== F-box only protein 50 (NCCRP1) in Homo sapiens ==

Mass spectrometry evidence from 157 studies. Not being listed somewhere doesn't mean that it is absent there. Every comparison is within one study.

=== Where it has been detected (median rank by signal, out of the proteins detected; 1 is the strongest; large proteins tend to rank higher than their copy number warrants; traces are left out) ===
• stratum corneum | #66 of 3500 (1 study)
• alveoli | #130 of 1400 (1 study)
• endometrial organoids | #120 of 1100 (1 study)
• intracranial artery | #80 of 420 (1 study)
• skin organoid epidermis | #330 of 7100 (1 study)
• small airway | #200 of 2600 (1 study)
• bronchial epithelial cells (Homo sapiens with Severe acute respiratory syndrome-related coronavirus) | #330 of 5400 (1 study)
• bronchial epithelial cells (Homo sapiens with Severe acute respiratory syndrome coronavirus 2) | #330 of 5400 (1 study)
• mature monocyte-derived dendritic cells | #320 of 3800 (1 study)
• monocyte-derived mature dendritic cells | #340 of 3900 (1 study)
• mature monocyte-derived dendritic cells (Homo sapiens with human herpesvirus 1) | #340 of 3800 (1 study)
• epithelium overlying fibroblastic foci | #290 of 2500 (1 study)
• ocular surface | #240 of 1600 (1 study)
• inner limiting membrane | #160 of 670 (1 study)
• mature monocyte-derived dendritic cells (Homo sapiens with human herpesvirus 2) | #380 of 3800 (1 study)
• epidermis | #240 of 1400 (4 studies, 190 to 300)
• organotypic epidermis | #520 of 6700 (1 study)
• cervix | #140 of 460 (1 study)
• monocyte-derived mature dendritic cells (Homo sapiens with Human alphaherpesvirus 1) | #430 of 3900 (1 study)
• monocyte-derived mature dendritic cells (Homo sapiens with Human alphaherpesvirus 2) | #450 of 3900 (1 study)
• epidermis of skin equivalent | #440 of 3700 (1 study)
• vagina (microbial community with Homo sapiens) | #180 of 520 (1 study)
• tear fluid | #380 of 2400 (7 studies, 190 to 780)
• honeycomb cyst airway | #470 of 3500 (1 study)
• esophageal epithelium | #400 of 2500 (1 study)
• tear fluid and conjunctival cells | #260 of 1100 (1 study)
• arterial media | #210 of 670 (1 study)
• naive B cells | #360 of 1800 (1 study)
• maternal-fetal contact region | #290 of 1200 (1 study)
• skin dermal-epidermal junction | #260 of 920 (1 study)
• saliva | #250 of 790 (9 studies, middle half 230 to 500)
• sputum | #390 of 1800 (3 studies, 170 to 480)
• gingiva | #360 of 1400 (1 study)
• iPSC-derived retinal pigment epithelium | #850 of 7600 (1 study)
• saliva (microbial community with Homo sapiens) | #340 of 1100 (1 study)
• epiretinal membrane | #380 of 1200 (1 study)
• gastric tumor tissue | #480 of 1500 (1 study)
• esophagus | #760 of 3400 (5 studies, 200 to 2500)
• H1944 cells | #680 of 2700 (1 study)
• retinal pigment epithelium | #1100 of 7100 (1 study)
• uterine fluid | #660 of 2400 (1 study)
• gastric tumor stroma | #560 of 1500 (1 study)
• luminal progenitor cells | #1100 of 5800 (1 study)
• glomeruli | #420 of 790 (3 studies, 160 to 3700)
• exocrine pancreas parenchyma | #750 of 2500 (1 study)
• melanoma | #1200 of 6100 (2 studies, 950 to 1500)
• tumor interstitial fluid | #770 of 2200 (1 study)
• Purkinje cells | #950 of 3400 (1 study)
• urine | #770 of 2100 (2 studies, 240 to 1300)
• prostate cancer cells | #790 of 2000 (1 study)
• fibroblastic foci | #920 of 2700 (1 study)
• bronchial epithelial cells | #1200 of 4600 (2 studies, 500 to 1900)
• upper respiratory tract swabs (Homo sapiens with Severe acute respiratory syndrome coronavirus 2) | #640 of 1200 (1 study)
• skin | #990 of 2900 (11 studies, middle half 500 to 1700)
• tonsil | #1300 of 5000 (1 study)
• amniotic fluid cells | #780 of 1800 (3 studies, 490 to 940)
• tubulointerstitium | #670 of 1300 (1 study)
• pancreatic stroma | #850 of 2000 (1 study)
• head and neck squamous cell carcinoma tumor | #1800 of 9200 (1 study)
• B cells | #850 of 2000 (1 study)
• embryo | #730 of 1200 (1 study)
• kidney cortex | #670 of 960 (1 study)
• breast tumor | #1400 of 4100 (3 studies, 1000 to 4100)
• glomerulus | #770 of 1200 (4 studies, 200 to 1100)
• gingival crevicular fluid (Homo sapiens with microbial community) | #1100 of 2500 (1 study)
• skeletal muscle fibers | #1200 of 2700 (2 studies, 830 to 1500)
• CHP-212 cells | #1000 of 1900 (1 study)
• granulosa cells | #1800 of 5700 (1 study)
• ovarian carcinoma | #1600 of 4400 (1 study)
• MDA-MB-468 cells | #1900 of 6700 (3 studies, 1600 to 2800)
• T cells | #1400 of 3000 (2 studies, 700 to 2000)
• dental plaque (microbial community with Homo sapiens) | #1200 of 2500 (1 study)
• anus | #1300 of 2600 (1 study)
• thrombus | #1300 of 2300 (1 study)
• iris | #1400 of 2800 (1 study)
• kidney tubules | #1900 of 5000 (1 study)
• monocytes | #1300 of 2300 (1 study)
• MCF10A cells | #2600 of 8400 (2 studies, 1500 to 3700)
• pancreatic duct-like organoids | #1900 of 4200 (1 study)
• soleus muscle | #1800 of 3600 (1 study)
• sperm | #1900 of 3800 (2 studies, 1400 to 2400)
• oral squamous cell carcinoma | #2100 of 4600 (1 study)
• transplanted colon organoids | #2100 of 4700 (1 study)
• RERF-LC-KJ cells | #1800 of 3300 (1 study)
• BT-20 cells | #3000 of 8100 (1 study)
• nasal epithelium ALI culture (Homo sapiens with Severe acute respiratory syndrome coronavirus 2) | #2200 of 4300 (1 study)
• SK-BR-3 cells | #2100 of 3200 (1 study)
• SU.86.86 cells | #3300 of 7900 (1 study)
• nasal epithelium ALI culture | #2500 of 4300 (1 study)
• intermediate monocytes | #2500 of 4100 (1 study)
• colon goblet cells | #3300 of 6800 (1 study)
• breast | #2700 of 4200 (2 studies, 1500 to 4000)
• colon organoids | #3800 of 7400 (1 study)
• IMR-90 cells | #4000 of 7500 (1 study)
• exocrine pancreas | #3800 of 6700 (1 study)
• urinary bladder | #3200 of 4600 (1 study)
• pancreas | #3800 of 6400 (1 study)
• cardiac organoids | #3900 of 6600 (1 study)
• thoracic aorta | #4000 of 6800 (1 study)
• placenta barrier model | #4900 of 7200 (1 study)
• SK-MEL-28 cells | #6600 of 11000 (1 study)

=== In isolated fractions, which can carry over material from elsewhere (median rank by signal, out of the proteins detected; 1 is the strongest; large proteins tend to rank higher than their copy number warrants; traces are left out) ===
• salivary pellicle, pellicle | #61 of 450 (1 study)
• colorectal cancer organoids, culture medium | #230 of 3700 (1 study)
• salivary pellicle, 3-min pellicle | #110 of 350 (1 study)
• skin, amyloid fibril extract | #270 of 1900 (1 study)
• K562 cells, SMA-resistant membranes | #170 of 710 (1 study)
• NALM-6 cells, SMA-resistant membranes | #160 of 580 (1 study)
• A549 cells, late endosomes (Homo sapiens with Influenza A virus) | #600 of 7200 (1 study)
• lung, extracellular vesicles | #470 of 1800 (1 study)
• A549 cells, early endosomes (Homo sapiens with Influenza A virus) | #1000 of 7400 (1 study)
• MCF7 cells, extracellular vesicles | #720 of 2600 (1 study)
• PC-3 cells, extracellular vesicles | #1000 of 3600 (1 study)

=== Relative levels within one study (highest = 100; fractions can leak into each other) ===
• HCC70 cells 100, SK-BR-3 cells 52, HCC1937 cells 25, LCC2 cells 12, down to HCC1569 cells 10
• MDA-MB-468 cells 100, HCC1937 cells 33, MDA-MB-231 cells 11, HCC1599 cells 9, down to SUM185PE cells 8
• SU.86.86 cells 100
• fractions of MDA-MB-231 cells: large extracellular vesicles 100, motile vesicles 18, blebbisomes 15, small extracellular vesicles 5

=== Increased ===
• albumin-depleted amniotic fluid from pregnant women; about 31-33 weeks vs about 20 weeks of gestation: 1.4× (n=7)
• primary normal human bronchial epithelial cells (NHBE) grown in culture; DZNep vs vehicle, mock-infected: 1.6× (n=6)
• primary normal human bronchial epithelial cells (NHBE) grown in culture; SARS-CoV infection vs mock, both vehicle-treated: 1.8× (n=6)
• embryoid bodies differentiated from human HS980 embryonic stem cells vs human HS980 embryonic stem cells; embryoid body differentiation vs undifferentiated stem cells: 1.3× (n=3)
• pan-cytokeratin-positive keratinocytes laser-microdissected from FFPE skin biopsies of people; toxic epidermal necrolysis vs healthy skin: 3.8× (n=5)
• human EW-24 Ewing sarcoma cells with doxycycline-inducible EWSR1-FLI1 shRNA; doxycycline-induced EWSR1-FLI1 knockdown vs untreated: 4.3× (n=3)
• human HT-29 colorectal adenocarcinoma cells; 50 µM mitragynine (24 h) vs DMSO vehicle: 2.7× (n=5)
• H9 human embryonic stem cells differentiating into induced neurons by NGN2 induction; day 1 vs day 0 of neuronal differentiation: 1.7× (n=2)
• H9 human embryonic stem cells differentiating into induced neurons by NGN2 induction; day 2 vs day 0 of neuronal differentiation: 1.5× (n=2)
• decellularized extracellular matrix deposited by iPSC-derived cardiac fibroblasts; pro-fibrotic conditions (no bFGF, higher seeding density) vs control (bFGF): 3.1× (n=3)
• human induced pluripotent stem cells differentiated into keratinocytes in culture; day 17 of differentiation vs day 0: 2.1× (n=5)
• laser-microdissected cells from FFPE lymph node tissue of a patient with composite lymphoma; classical Hodgkin lymphoma cells vs small lymphocytic lymphoma cells: quantified only in cHL (n=4, technical repeats)
• primary human myotubes differentiated in culture from skeletal muscle myoblasts in serum-free medium; day 10 vs day 1 of differentiation, without IGF1: 3.7× (n=4)
• human PANC-1 pancreatic cancer cells; RMC-7977 (24 h) vs DMSO: 1.9× (n=3)
• human PSN1 pancreatic cancer cells; JNJ-64619178 plus indisulam (96 h) vs DMSO: 2.3× (n=8)
• skin biopsies of human volunteers and psoriasis patients; psoriatic lesional skin vs healthy skin: 2.4× (n=5)
• skin biopsies of human volunteers and psoriasis patients; lesional vs normally looking skin of psoriasis patients: 2.1× (n=5)

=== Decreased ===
• human CHLA-10 Ewing sarcoma cells with doxycycline-inducible EWSR1-FLI1 shRNA; doxycycline-induced EWSR1-FLI1 knockdown vs untreated: 3.4× (n=3)
• conditioned basal media from primary human coronary artery smooth muscle cells; L37AY40A mutant anastellin (30 µM, 24 h) vs untreated: 1.9× (n=3)
• esophageal biopsies from people; active eosinophilic esophagitis vs controls without active disease: 2.3× (n=15)
• esophageal biopsies from humans; Barrett's esophagus vs normal esophagus: 10× (n=5)
• proliferative early-passage human IMR90 lung fibroblasts; Inflachromene (5 days) vs untreated: 4.5× (n=3)
• H9 human embryonic stem cells differentiating into induced neurons by NGN2 induction; day 6 vs day 0 of neuronal differentiation: 1.4× (n=2)
• H9 human embryonic stem cells differentiating into induced neurons by NGN2 induction; day 8 vs day 0 of neuronal differentiation: 1.5× (n=2)
• H9 human embryonic stem cells differentiating into induced neurons by NGN2 induction; day 10 vs day 0 of neuronal differentiation: 2× (n=2)
• H9 human embryonic stem cells differentiating into induced neurons by NGN2 induction; day 12 vs day 0 of neuronal differentiation: 1.7× (n=2)
• human iPSC-derived cardiomyocytes; day 60 vs day 5 of maturation, cTnC D65A mutant: 5.7× (n=3)
• human PC3 prostate cancer cells vs human RWPE-1 benign prostate epithelial cells; PC3 prostate cancer cells vs benign RWPE-1 cells, both in MEM: 2.1× (n=3)
• human induced pluripotent stem cell-derived retinal pigment epithelium monolayers; 48 h after enzymatic dissociation vs undissociated monolayer: 1.6× (n=3)
• culture supernatant of human THP-1 cells; TNF plus cycloheximide (24 h) vs before treatment: 3.2× (n=4)

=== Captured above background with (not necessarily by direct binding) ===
• streptavidin pull-downs of biotinylated proteins from CD9-knockout human A549 lung epithelial cells; CD9-TurboID vs cytosolic TurboID, 30 min biotin: quantified only in CD9 uninfected 30 min (n=3)
• streptavidin pull-downs of biotinylated proteins from CD9-knockout human A549 lung epithelial cells; CD9-TurboID vs cytosolic TurboID, 60 min biotin: quantified only in CD9 uninfected 60 min (n=3)
• streptavidin pull-downs of biotinylated proteins from CD9-knockout human A549 lung epithelial cells; CD9-TurboID vs cytosolic TurboID, 240 min biotin: quantified only in CD9 uninfected 240 min (n=3)
• streptavidin pull-downs of biotinylated proteins from human HEK293 cells expressing split-TurboID constructs; RAB5C-SAMM50 split-TurboID vs SAMM50 C-terminal half alone, steady state: quantified only in RAB5C-SAMM50 split (n=3)
• anti-FLAG pull-downs from human HEK293T cells co-expressing FICD and PLD3; FICD-FLAG pull-down vs untagged FICD control: 2.1× (n=3)

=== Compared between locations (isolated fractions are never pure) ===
• Homo sapiens A549 cells; late vs early endosomes, infected without amphotericin B: 2.2× higher (n=3)
• Homo sapiens extracellular vesicles; adipocyte-fraction EVs vs stromal vascular fraction EVs: 4.6× lower (n=11)
• cortical brain tissue of healthy adult humans; isolated cerebral vessels vs bulk cortical tissue: 2.6× higher (n=4)
• laser-capture microdissected formalin-fixed lung tissue from humans; fibroblastic foci vs IPF alveoli: 4.6× lower (n=12)

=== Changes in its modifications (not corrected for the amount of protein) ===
• S28 phosphorylation (Q6ZVX7): human HaCaT cells; 10% serum (10 min) vs untreated: 19× lower (n=4)